Homo sapiens CLEC4G C-type lectin domain family 4 member G

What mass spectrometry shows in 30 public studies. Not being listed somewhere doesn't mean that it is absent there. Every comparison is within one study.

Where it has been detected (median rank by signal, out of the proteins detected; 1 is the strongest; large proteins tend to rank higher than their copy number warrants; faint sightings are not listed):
* urine [#330 of 1300 (10 studies, middle half 260 to 380)]
* vertebra [#1200 of 5700 (1 study)]
* vertebra bone marrow [#1500 of 5400 (1 study)]
* pelvis [#1800 of 5400 (1 study)]
* pelvis bone marrow [#1800 of 5500 (1 study)]
* liver [#2100 of 4800 (16 studies, middle half 1600 to 2600)]
* metastatic pancreatic ductal adenocarcinoma tumor [#3500 of 7000 (1 study)]
* melanoma [#3600 of 7300 (1 study)]

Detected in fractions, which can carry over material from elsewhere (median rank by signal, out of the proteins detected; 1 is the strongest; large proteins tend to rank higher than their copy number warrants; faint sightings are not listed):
* liver, microsomes [#860 of 3800 (1 study)]

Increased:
* recipients 4 weeks after transplantation vs donors before transplantation [urine of people in living kidney transplantation]: 2.8× (n=23)

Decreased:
* hepatocellular carcinoma tumor vs adjacent non-tumor tissue [liver tissue from patients with hepatocellular carcinoma]: 8.3× (n=124)
* hepatocellular carcinoma tumor vs matched adjacent non-tumor tissue [liver tissue of hepatocellular carcinoma patients]: quantified only in adjacent normal (n=8)
* lymphocyte-rich hepatocellular carcinoma vs adjacent normal tissue [formalin-fixed paraffin-embedded liver tissue from patients with hepatocellular carcinoma]: 1.9× (n=13)
* hepatocellular carcinoma tumor vs adjacent non-tumorous liver [immune cell-depleted cell pellets (tumor, hepatocyte and stromal cells) from liver tissue of patients with hepatocellular carcinoma]: 11× (n=29)
* CKD stage 3 vs healthy controls [urine of adult people]: 4.4× (n=6)
* CKD stage 5 vs healthy controls [urine of adult people]: 7.8× (n=6)
* CKD stage 5 vs CKD stage 1 [urine of adult people]: 3.2× (n=9)